## PME68 Probable pectinesterase 68 in Arabidopsis thaliana [Q8LPF3]

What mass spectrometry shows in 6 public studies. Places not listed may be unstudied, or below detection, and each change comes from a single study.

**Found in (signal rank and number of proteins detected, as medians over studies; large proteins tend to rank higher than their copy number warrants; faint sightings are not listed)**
* leaf	no. 1800 of 4300 (1 study)
* shoot	no. 2500 of 3700 (1 study)
* whole plant	no. 4800 of 10000 (1 study)

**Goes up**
* snap33-1 mutant vs wild type, in 12-day-old Arabidopsis thaliana seedlings: 2.4x (n=3)

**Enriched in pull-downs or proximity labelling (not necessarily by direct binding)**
* AtGRP7 RNA bait pull-down vs empty beads, in AtGRP7 RNA-bait pull-downs from nuclear protein extract of Arabidopsis thaliana seedlings vs empty-bead pull-downs from nuclear protein extract of Arabidopsis thaliana seedlings: 2.2x (n=4)
* 5PCP-InsP5 bead pull-down vs control beads, in shoots of 3-week-old Arabidopsis thaliana seedlings: quantified only in InsP7 analog beads (n=2)